**Bos taurus ARHGAP36 – Rho GTPase-activating protein 36**

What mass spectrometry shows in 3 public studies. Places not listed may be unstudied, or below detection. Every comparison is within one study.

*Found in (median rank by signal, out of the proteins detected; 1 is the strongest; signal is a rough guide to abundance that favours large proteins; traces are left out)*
• testis  no. 1500 of 4400 (1 study)
• anterior pituitary  no. 1700 of 3800 (1 study)

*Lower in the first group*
• high plane of nutrition vs moderate plane of nutrition — anterior pituitary gland of 21-week-old Angus heifer calves — 1.6x (n=12)

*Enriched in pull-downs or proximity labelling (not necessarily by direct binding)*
• anti-alpha4s pull-down vs OX8 control antibody pull-down — immunoprecipitates from bovine testis — 12x (n=4)